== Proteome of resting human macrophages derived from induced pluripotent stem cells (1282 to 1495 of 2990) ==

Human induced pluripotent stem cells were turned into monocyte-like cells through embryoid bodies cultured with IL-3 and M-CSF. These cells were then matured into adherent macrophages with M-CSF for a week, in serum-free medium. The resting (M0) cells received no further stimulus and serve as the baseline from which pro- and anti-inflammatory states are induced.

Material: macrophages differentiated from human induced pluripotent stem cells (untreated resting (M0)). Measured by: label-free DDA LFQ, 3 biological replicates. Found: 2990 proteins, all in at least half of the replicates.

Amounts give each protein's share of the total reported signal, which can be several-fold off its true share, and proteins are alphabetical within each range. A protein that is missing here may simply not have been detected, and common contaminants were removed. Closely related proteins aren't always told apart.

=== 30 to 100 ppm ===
* ABCF1
* ABI1
* ACOT13
* ACSF2
* ACTL6A
* ADAR
* ADK
* AHSA1
* AK2
* ALDH3B1
* ALDH6A1
* ANKFY1
* ANKRD44
* APBB1IP
* API5
* APOL2
* APPL1
* ARHGEF7
* ARL8B
* ARMC9
* ATP1B3
* ATP2B1
* ATP5IF1
* BZW2
* CAMK1
* CARS1
* CASP1
* CCDC47
* CCDC93
* CCZ1/CCZ1B
* CD53
* CHI3L1
* CHMP1A
* CIRBP
* CLCN7
* CLPTM1
* CLTA
* CPNE1
* CPOX
* CRYL1
* CSNK2A1/CSNK2A3
* CTSL
* CUL2
* CYBC1
* CYTH4
* DAP3
* DARS2
* DDI2
* DDX21
* DERA
* DIAPH1
* DNAJA1
* DNAJB1
* DNAJC8
* DPYSL3
* DSC2/DSC3
* DYNC1LI1
* DYNLL1
* EPS15
* EXOC3
* FAHD2A/FAHD2B
* FARSA
* FARSB
* FHOD1
* GCA
* GIMAP4
* GK/GK3
* GMFG
* HCFC1
* HDAC2
* HIBCH
* HLA-B
* HSDL2
* IL16
* ILVBL
* IMPA1
* ITPR2
* KCNAB2
* KYAT3
* LMBRD1
* LUC7L2/FMC1
* LYST
* MAGOHB
* MAPK14
* MAPKAPK3
* MARS1
* MATK
* MFSD12
* MMP14
* MNDA
* MRPL37
* MSR1
* MTCH1
* MTX1
* NAA10
* NAP1L4
* NCLN
* NDUFA10
* NDUFS3
* NDUFV1
* NIPSNAP3A
* NIT2
* NMI
* NSDHL
* NUDT21
* NUP210
* NUP93
* OSBPL8
* P2RX7
* PABPC4
* PACS1
* PCCB
* PCYT1A/PCYT1B
* PDAP1
* PDCD10
* PDCD6
* PGAM5
* PGLS
* PGRMC2
* PIP4K2A
* PITRM1
* PLAA
* PMPCA
* PPA1
* PPP1R9B
* PPP2R2A
* PPP3CA
* PRMT1
* PRMT5
* PRPSAP2
* PRXL2A
* PSMB2
* PSMD8
* PSPC1
* PTGES2
* PYCARD
* RAB18
* RAB5A
* RAB5B
* RAB8B
* RAC1/RAC3
* RAD23A
* RALB
* RANGAP1
* RBBP4
* RBM25
* RBM8A
* RER1
* RFTN1
* RGS10
* RMDN1
* RO60
* RPA1
* RRAGA/RRAGB
* RRAS
* RTCA
* S100A11
* SAE1
* SCAMP1
* SCFD1
* SDSL
* SEC11A
* SEC13
* SEC24C
* SEPTIN6
* SKAP2
* SLC25A20
* SLC27A3
* SLK
* SMAP
* SNAP23
* SNRPB/SNRPN
* SNRPB2
* SNX18
* SPARC
* SPART
* SPCS3
* SPG21
* SRPRB
* SRRM2
* SRSF9
* STIM1
* STK24
* STOML2
* STRN
* STT3B
* SUN2
* SUPT16H
* TAGLN2
* TAOK3
* TARDBP
* TARS1
* TBC1D9B
* TBXAS1
* TIMM44
* TMED4
* TMSB4X
* TMX3
* TRA2B
* TRIOBP
* TWF1
* UBAP2L
* UBR4
* UBXN6
* UCHL3
* UGDH
* UMPS
* USP7
* VAV1
* VPS35L
* VPS4A
* VTI1B
* WASHC5
* ZMPSTE24